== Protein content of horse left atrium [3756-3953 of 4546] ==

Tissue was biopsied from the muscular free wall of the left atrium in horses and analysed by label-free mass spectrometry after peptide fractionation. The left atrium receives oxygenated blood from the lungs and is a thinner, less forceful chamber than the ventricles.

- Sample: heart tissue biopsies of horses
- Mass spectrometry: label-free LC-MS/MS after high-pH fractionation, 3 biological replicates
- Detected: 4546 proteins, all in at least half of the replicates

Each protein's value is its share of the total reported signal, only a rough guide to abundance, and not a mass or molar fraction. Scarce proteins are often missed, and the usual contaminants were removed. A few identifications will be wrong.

symbol,name,amount (ppm),found in
NUP98,nucleoporin 98kDa,3.7,3/3
MTERF2,"Equus caballus MTERF domain containing 3 (MTERFD3), mRNA.",3.7,3/3
ENTPD2,ectonucleoside triphosphate diphosphohydrolase 2,3.7,2/3
SSH3,slingshot protein phosphatase 3,3.7,2/3
BCAR1,breast cancer anti-estrogen resistance 1,3.7,3/3
SREK1,splicing regulatory glutamine/lysine-rich protein 1,3.7,2/3
COL4A3BP,"collagen, type IV, alpha 3 (Goodpasture antigen) binding protein",3.7,3/3
MTSS1L,metastasis suppressor 1-like,3.7,3/3
FRZB,frizzled-related protein,3.7,3/3
LTBP1,latent transforming growth factor beta binding protein 1,3.6,3/3
DOCK1,Uncharacterized protein,3.6,3/3
RANBP10,RAN binding protein 10,3.6,3/3
PGGT1B,"protein geranylgeranyltransferase type I, beta subunit",3.6,2/3
MIEF2,mitochondrial elongation factor 2,3.6,3/3
PLXNA1,plexin A1,3.6,3/3
TMEM245,transmembrane protein 245,3.6,3/3
EEF1AKMT1,N-6 adenine-specific DNA methyltransferase 2 (putative),3.6,2/3
CREB1,Uncharacterized protein,3.6,3/3
GLMN,"glomulin, FKBP associated protein",3.6,3/3
PPAP2B,phosphatidic acid phosphatase type 2B,3.6,3/3
USP19,ubiquitin specific peptidase 19,3.6,3/3
FBXO3,F-box protein 3,3.6,3/3
NAA35,"N(alpha)-acetyltransferase 35, NatC auxiliary subunit",3.6,3/3
IMPAD1,inositol monophosphatase domain containing 1,3.6,3/3
ZFR,Uncharacterized protein,3.6,3/3
PAIP1,poly(A) binding protein interacting protein 1,3.6,3/3
SLC29A1,"solute carrier family 29 (equilibrative nucleoside transporter), member 1",3.6,3/3
MOB2,MOB kinase activator 2,3.6,3/3
C8orf37,chromosome 8 open reading frame 37,3.6,2/3
LAMTOR4,"late endosomal/lysosomal adaptor, MAPK and MTOR activator 4",3.6,3/3
R3HCC1,R3H domain and coiled-coil containing 1,3.6,3/3
FAM173A,"family with sequence similarity 173, member A",3.6,3/3
GTF2F2,"general transcription factor IIF, polypeptide 2, 30kDa",3.6,3/3
EEF2K,eukaryotic elongation factor-2 kinase,3.6,3/3
ENSECAG00000004069,Uncharacterized protein,3.6,3/3
FTO,fat mass and obesity associated,3.6,3/3
PRAF2,"PRA1 domain family, member 2",3.6,3/3
CCZ1,Uncharacterized protein,3.6,3/3
POLR2C,"polymerase (RNA) II (DNA directed) polypeptide C, 33kDa",3.6,2/3
LARP6,"La ribonucleoprotein domain family, member 6",3.6,3/3
GULP1,"GULP, engulfment adaptor PTB domain containing 1",3.6,3/3
AIF1,allograft inflammatory factor 1,3.6,3/3
TOP1,topoisomerase (DNA) I,3.5,3/3
PTPRG,"protein tyrosine phosphatase, receptor type, G",3.5,3/3
ACAD11,"acyl-CoA dehydrogenase family, member 11",3.5,2/3
SLC25A42,"solute carrier family 25, member 42",3.5,3/3
DMTN,dematin actin binding protein,3.5,3/3
DDX20,DEAD (Asp-Glu-Ala-Asp) box polypeptide 20,3.5,3/3
MAP2K6,mitogen-activated protein kinase kinase 6,3.5,2/3
ANKLE2,ankyrin repeat and LEM domain containing 2,3.5,3/3
AHCY,adenosylhomocysteinase,3.5,2/3
POLR2A,"polymerase (RNA) II (DNA directed) polypeptide A, 220kDa",3.5,3/3
DYRK1A,dual-specificity tyrosine-(Y)-phosphorylation regulated kinase 1A,3.5,3/3
GGCX,gamma-glutamyl carboxylase,3.5,3/3
FBXL8,Uncharacterized protein,3.5,2/3
FAM20B,"family with sequence similarity 20, member B",3.5,3/3
XPOT,"exportin, tRNA",3.5,2/3
RAPGEF2,Rap guanine nucleotide exchange factor (GEF) 2,3.5,3/3
RXRA,"retinoid X receptor, alpha",3.5,3/3
MID1,midline 1,3.5,3/3
FKBP11,"FK506 binding protein 11, 19 kDa",3.5,2/3
PDPK1,3-phosphoinositide dependent protein kinase 1,3.5,3/3
MPP5,"membrane protein, palmitoylated 5 (MAGUK p55 subfamily member 5)",3.5,3/3
FMNL3,formin-like 3,3.4,3/3
TSC2,tuberous sclerosis 2,3.4,3/3
SRRM1,serine/arginine repetitive matrix 1,3.4,3/3
GDPD1,glycerophosphodiester phosphodiesterase domain containing 1,3.4,2/3
OGFOD2,2-oxoglutarate and iron-dependent oxygenase domain containing 2,3.4,3/3
SUPT6H,suppressor of Ty 6 homolog (S. cerevisiae),3.4,3/3
ENSECAG00000004567,Mitochondrial carrier triple repeat protein-like protein,3.4,3/3
CAB39L,calcium binding protein 39-like,3.4,3/3
TBK1,TANK-binding kinase 1,3.4,2/3
PGPEP1,pyroglutamyl-peptidase I,3.4,2/3
PTDSS2,phosphatidylserine synthase 2,3.4,3/3
SMARCA2,"SWI/SNF related, matrix associated, actin dependent regulator of chromatin, subfamily a, member 2",3.4,3/3
CDC42EP4,CDC42 effector protein (Rho GTPase binding) 4,3.4,3/3
PLRG1,pleiotropic regulator 1,3.4,3/3
POGLUT1,protein O-glucosyltransferase 1,3.4,2/3
MTUS2,microtubule associated tumor suppressor candidate 2,3.4,3/3
SART1,squamous cell carcinoma antigen recognized by T cells,3.4,3/3
PDZD2,PDZ domain containing 2,3.4,3/3
FBXO7,F-box protein 7,3.4,2/3
EXOSC1,exosome component 1,3.4,3/3
PDS5A,"PDS5, regulator of cohesion maintenance, homolog A (S. cerevisiae)",3.4,2/3
ENSECAG00000005359,Uncharacterized protein,3.4,3/3
CPSF3,"cleavage and polyadenylation specific factor 3, 73kDa",3.3,3/3
PI4KA,"phosphatidylinositol 4-kinase, catalytic, alpha",3.3,3/3
RBM24,RNA binding motif protein 24,3.3,3/3
PIGS,"phosphatidylinositol glycan anchor biosynthesis, class S",3.3,3/3
PLCD4,"phospholipase C, delta 4",3.3,2/3
PPP1R8,"protein phosphatase 1, regulatory subunit 8",3.3,3/3
CTGF,connective tissue growth factor,3.3,2/3
TDP2,tyrosyl-DNA phosphodiesterase 2,3.3,3/3
ABAT,4-aminobutyrate aminotransferase,3.3,3/3
UFSP2,UFM1-specific peptidase 2,3.3,3/3
MXRA7,matrix-remodelling associated 7,3.3,3/3
ENSECAG00000008955,Peptidyl-prolyl cis-trans isomerase E,3.3,2/3
TRDN,triadin,3.3,3/3
TBC1D1,"TBC1 (tre-2/USP6, BUB2, cdc16) domain family, member 1",3.3,3/3
CADM1,cell adhesion molecule 1,3.3,2/3
CMPK2,"cytidine monophosphate (UMP-CMP) kinase 2, mitochondrial",3.3,3/3
GORASP1,"golgi reassembly stacking protein 1, 65kDa",3.3,3/3
NOP10,H/ACA ribonucleoprotein complex subunit-like protein,3.3,3/3
CD163,CD163 molecule,3.3,2/3
PHGDH,phosphoglycerate dehydrogenase,3.2,2/3
ECATH-2,"Equus caballus myeloid cathelicidin 2 (ECATH-2), mRNA.",3.2,2/3
UBE2G2,ubiquitin-conjugating enzyme E2G 2,3.2,3/3
ANXA8L1,Annexin,3.2,3/3
YTHDF3,"YTH domain family, member 3",3.2,2/3
MTSS1,metastasis suppressor 1,3.2,3/3
KIF3A,kinesin family member 3A,3.2,3/3
IPO4,importin 4,3.2,3/3
TAP2,Uncharacterized protein,3.2,3/3
RECQL,RecQ helicase-like,3.2,3/3
JCAD,,3.2,3/3
S100A6,"Equus caballus S100 calcium binding protein A6 (S100A6), mRNA.",3.2,2/3
SRSF5,serine/arginine-rich splicing factor 5,3.2,3/3
VWF,von Willebrand factor precursor,3.2,2/3
RAB3D,"RAB3D, member RAS oncogene family",3.2,2/3
CXorf38,chromosome X open reading frame 38,3.2,2/3
URM1,ubiquitin related modifier 1,3.2,3/3
FCHSD2,FCH and double SH3 domains 2,3.2,3/3
PAPLN,"papilin, proteoglycan-like sulfated glycoprotein",3.2,3/3
NTAN1,N-terminal asparagine amidase,3.2,3/3
GATAD2B,GATA zinc finger domain containing 2B,3.2,3/3
SCYL1,SCY1-like 1 (S. cerevisiae),3.1,3/3
AMPD2,adenosine monophosphate deaminase 2,3.1,2/3
DDX19B,Uncharacterized protein,3.1,3/3
TPK1,thiamin pyrophosphokinase 1,3.1,2/3
CGN,cingulin,3.1,2/3
SMAD2,Uncharacterized protein,3.1,3/3
LIPE,"lipase, hormone-sensitive",3.1,2/3
XIAP,baculoviral IAP repeat containing 8,3.1,3/3
CPT1A,"Equus caballus carnitine palmitoyltransferase 1A (liver) (CPT1A), mRNA.",3.1,3/3
PPM1E,"protein phosphatase, Mg2+/Mn2+ dependent, 1E",3.1,3/3
FKBP1B,"FK506 binding protein 1B, 12.6 kDa",3.1,2/3
EMC6,ER membrane protein complex subunit 6,3.1,2/3
NEDD4L,"neural precursor cell expressed, developmentally down-regulated 4-like, E3 ubiquitin protein ligase",3.1,3/3
COL4A2,"collagen, type IV, alpha 2",3.1,3/3
ENSECAG00000021220,Uncharacterized protein,3.1,3/3
UXS1,UDP-glucuronate decarboxylase 1,3.1,2/3
ATPAF2,ATP synthase mitochondrial F1 complex assembly factor 2,3.1,2/3
FAM96B,"Equus caballus family with sequence similarity 96, member B (FAM96B), mRNA.",3.1,3/3
LUC7L3,LUC7-like 3 (S. cerevisiae),3.1,3/3
BLOC1S1,"biogenesis of lysosomal organelles complex-1, subunit 1",3.1,2/3
SMCHD1,Uncharacterized protein,3.1,2/3
RNPS1,"RNA binding protein S1, serine-rich domain",3.1,3/3
FNBP1,formin binding protein 1,3.1,3/3
FADD,Fas (TNFRSF6)-associated via death domain,3.1,3/3
ATL1,atlastin GTPase 1,3.1,2/3
TMEM199,transmembrane protein 199,3.1,2/3
TWF1,twinfilin actin-binding protein 1,3.1,3/3
GON7,chromosome 14 open reading frame 142,3.1,3/3
PRPF3,pre-mRNA processing factor 3,3.1,2/3
SNRPB2,"Equus caballus small nuclear ribonucleoprotein polypeptide B (SNRPB2), mRNA.",3.1,3/3
SPARCL1,SPARC-like 1 (hevin),3.1,3/3
HEXB,hexosaminidase B (beta polypeptide),3.1,3/3
ADAM17,ADAM metallopeptidase domain 17,3.1,2/3
SHC1,SHC (Src homology 2 domain containing) transforming protein 1,3.1,3/3
NEFL,"neurofilament, light polypeptide",3.1,3/3
TRAF5,TNF receptor-associated factor 5,3.1,3/3
CCDC12,coiled-coil domain containing 12,3.1,3/3
GLA,"galactosidase, alpha",3.1,3/3
PSME4,"proteasome (prosome, macropain) activator subunit 4",3.1,3/3
NCOA5,nuclear receptor coactivator 5,3.1,3/3
ECE1,endothelin converting enzyme 1,3.1,3/3
SIN3A,SIN3 transcription regulator family member A,3,3/3
SLC39A14,"solute carrier family 39 (zinc transporter), member 14",3,2/3
PLSCR3,TMEM256-PLSCR3 readthrough (NMD candidate),3,3/3
STRIP1,striatin interacting protein 1,3,3/3
IRF3,interferon regulatory factor 3,3,2/3
ENDOG,endonuclease G,3,3/3
NUDT15,nudix (nucleoside diphosphate linked moiety X)-type motif 15,3,3/3
RAI14,retinoic acid induced 14,3,3/3
KIAA1161,,3,3/3
WWP1,WW domain containing E3 ubiquitin protein ligase 1,3,3/3
PIK3CA,"phosphatidylinositol-4,5-bisphosphate 3-kinase, catalytic subunit alpha",3,2/3
CSF1R,"Equus caballus colony stimulating factor 1 receptor (CSF1R), mRNA.",3,3/3
COMMD10,COMM domain containing 10,3,3/3
LIN7B,lin-7 homolog B (C. elegans),3,3/3
KANK2,KN motif and ankyrin repeat domains 2,3,3/3
HDHD3,haloacid dehalogenase-like hydrolase domain containing 3,3,3/3
SDF2,stromal cell-derived factor 2,3,3/3
GTPBP1,GTP binding protein 1,3,3/3
TXNRD3,Uncharacterized protein,3,3/3
CTBP2,C-terminal binding protein 2,3,3/3
SF3B4,"splicing factor 3b, subunit 4, 49kDa",3,3/3
RNMT,RNA (guanine-7-) methyltransferase,3,3/3
ERLEC1,endoplasmic reticulum lectin 1,3,3/3
EIF2C3,argonaute RISC catalytic component 3,3,2/3
KHDRBS3,"KH domain containing, RNA binding, signal transduction associated 3",3,3/3
SYT1,synaptotagmin I,3,3/3
C1R,"complement component 1, r subcomponent",3,3/3
STK38,serine/threonine kinase 38,3,3/3
FRYL,FRY-like,2.9,3/3
TRAPPC9,trafficking protein particle complex 9,2.9,3/3
TIA1,TIA1 cytotoxic granule-associated RNA binding protein,2.9,3/3
C8G,"complement component 8, gamma polypeptide",2.9,3/3